Title: cul4b, MGC115611 protein in Xenopus laevis [Q498E8]

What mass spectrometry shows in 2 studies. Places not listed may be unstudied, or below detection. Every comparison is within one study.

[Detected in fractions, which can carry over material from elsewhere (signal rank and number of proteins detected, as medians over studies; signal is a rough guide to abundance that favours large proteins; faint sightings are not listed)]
egg extract, chromatin: #180 of 1100 (2 studies, 130 to 230)

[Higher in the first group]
UV-C irradiated DNA vs untreated DNA — sperm chromatin re-isolated from Xenopus laevis egg extract — 3.2x (n=4)
UV-C (2000 J/m2) treated vs untreated sperm chromatin, both in mock-depleted extract — chromatin-bound proteins from sperm chromatin incubated in Xenopus laevis egg extract — 3.2x (n=4)